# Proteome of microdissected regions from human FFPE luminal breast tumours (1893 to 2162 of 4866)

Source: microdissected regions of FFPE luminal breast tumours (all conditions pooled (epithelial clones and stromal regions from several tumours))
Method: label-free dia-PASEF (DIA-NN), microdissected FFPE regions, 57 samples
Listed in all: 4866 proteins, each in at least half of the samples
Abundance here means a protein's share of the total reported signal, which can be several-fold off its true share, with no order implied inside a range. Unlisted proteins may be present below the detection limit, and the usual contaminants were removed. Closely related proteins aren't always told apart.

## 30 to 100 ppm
AAK1
ABCF1
ABCF3
ACACA
ACAD9
ACOT9
ACSL1
AGL
AGT
AHNAK2
AKAP9
AP1M2
AP3B1
AP3S1
APOB
AQR
ARFIP2
ARHGAP4
ARHGEF7
ARL8A
ASL
ATP13A1
ATP2A3
ATP6V0A1
ATP6V1F
BCAS2
BLMH
BMP2K
BSDC1
BST2
BTAF1
CAP2
CBX5
CCDC9
CD63
CD99
CDC42BPB
CDKN2AIP
CHDH
CHMP3
CHMP5
CHP1
CLASP2
CLMN
CMAS
COG1
COPS3
CPT2
CRTAP
CSNK2A2
CTSS
CUL5
DAB2
DDX47
DENR
DIAPH1
DIS3
DNAJA1
DNM1
DNMT1
DPY30
DUSP3
ECHDC1
EDC4
EIF4G2
EIF5B
ELAPOR1
ELN
ELOB
EPS8L1
EPS8L2
ERAP1
FAF1
FAM114A1
FARP1
FERMT2
FN3K
FRMD8
FTSJ3
GADD45GIP1
GART
GATA3
GATAD2A
GATD3
GBP2
GGA1
GIT1
GNL1
GOLGA3
GOLGA4
GOLM2
GOLPH3
GSK3B
GTF3C2
GTF3C5
HACD3
HDAC3
HDDC2
HEATR1
HMGN4
HNMT
HOMER3
HS1BP3
HSF1
IK
IMPDH1
INF2
INPP5D
ITGA2
ITSN2
KPNA4
LBR
LEO1
LLGL2
LRRC15
LSM6
LSR
LUC7L
LZTFL1
MAGOH/MAGOHB
MAP2K1
MAP7
MAPKAPK2
MARCKS
MBOAT7
MCCC1
MEAK7
METTL26
MIA3
MLPH
MMP14
MMRN2
MOB1A/MOB1B
MRPL17
MRPL19
MRPL45
MRTFB
MYO1F
MYO9B
NAXD
NCBP3
NCK1
NCOR1
NDRG3
NDUFB10
NDUFS2
NEBL
NES
NFIC
NFIX
NUDCD3
NUP160
NUP98
NXF1
OLFML1
OSBP
PAIP1
PAK1
PAK4
PALM
PBXIP1
PDXP
PES1
PGLYRP2
PHF23
PI4KA
PIK3R1
PKN1
PKP3
PLS1
PLXNB2
PMVK
POLDIP3
PPAT
PPIE
PPIL3
PRKAR2B
PSMB5
PSMD7
PSMF1
PTPRF
RAB21
RAB8A
RABEP2
RABL3
RBM12B
RBM25
RBM27
RDH14
RECQL
REXO2
RNASEH2C
RNF2
RPA3
RPRD1B
RTN1
RUFY2
SACM1L
SEC23IP
SF3A2
SF3B4
SFN
SGTA
SHPK
SIN3A
SKP1
SLC12A2
SLC25A13
SLC27A4
SMAP1
SMARCB1
SNAP29
SNRNP27
SNRPA
SNW1
SNX18
SNX9
SORBS3
SP100
SPTLC1
SRP54
SRP72
SRPK2
SRPRA
SRRT
STAT2
STK24
STRBP
STX12
STX4
SULT1A1
SUPT16H
SUPT5H
SYNPO2
TAF15
TAOK3
TBC1D17
TBC1D24
TEX264
TIMM50
TLN2
TMEM263
TMEM43
TMX3
TOM1L2
TOMM34
TPT1
TRAPPC1
TRIP10
TRMT112
TSC22D4
TSN
UAP1L1
UBL4A
UBR4
UMPS
USP47
VAV1
VBP1
VIRMA
VPS13C
VPS16
VPS29
WASHC5
XPNPEP1
YES1
YTHDF2
ZNF326
ZNF512
ZNRD2